**Slc30a5 – Zinc transporter, Rattus norvegicus**

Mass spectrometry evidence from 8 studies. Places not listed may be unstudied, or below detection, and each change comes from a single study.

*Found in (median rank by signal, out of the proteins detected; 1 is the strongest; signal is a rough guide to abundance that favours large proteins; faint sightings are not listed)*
* submandibular gland; #980 of 4700 (1 study)
* prostate; #1300 of 3900 (1 study)
* glomerulus; #3000 of 6200 (1 study)
* INS-1E cells; #4400 of 10000 (1 study)
* kidney tubules; #3900 of 5900 (1 study)
* neurointermediate lobe of pituitary; #4400 of 7000 (1 study)
* cultured neuronal cells; #4400 of 6300 (1 study)
* bone marrow mesenchymal stromal cells; #4900 of 7300 (1 study)

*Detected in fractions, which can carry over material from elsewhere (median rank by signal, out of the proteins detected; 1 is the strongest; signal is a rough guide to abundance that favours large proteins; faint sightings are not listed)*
* INS-1E cells, membranes; #2200 of 9300 (1 study)

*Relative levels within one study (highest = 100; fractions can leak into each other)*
* fractions of INS-1E cells: membranes 100, nucleus 43, whole 38

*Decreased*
* 3 days of differentiation vs undifferentiated myoblasts, in membrane-enriched fraction of rat L6 myoblast cell line differentiated into myotubes: 1.4-fold (n=3)
* 7-day myotubes vs undifferentiated myoblasts, in membrane-enriched fraction of rat L6 myoblast cell line differentiated into myotubes: 1.7-fold (n=3)

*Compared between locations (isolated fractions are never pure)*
* membrane fraction vs total lysate, in Rattus norvegicus INS-1E cells: 2.1-fold higher (n=3)